== OsJ_09005 (1,3-beta-glucan synthase), Oryza sativa ==

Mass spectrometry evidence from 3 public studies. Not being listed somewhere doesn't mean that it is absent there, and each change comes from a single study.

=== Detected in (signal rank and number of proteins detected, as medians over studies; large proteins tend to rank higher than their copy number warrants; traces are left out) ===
- seed; #2800 of 6000 (1 study)
- leaf; #4100 of 7700 (2 studies, 3500 to 4600)

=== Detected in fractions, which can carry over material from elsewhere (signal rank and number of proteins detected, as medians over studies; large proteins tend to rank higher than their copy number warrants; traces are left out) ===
- leaf, plasma membrane; #93 of 2000 (1 study)

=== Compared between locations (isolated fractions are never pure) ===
- seed vs leaf [Oryza sativa]: 1.8-fold higher (n=3)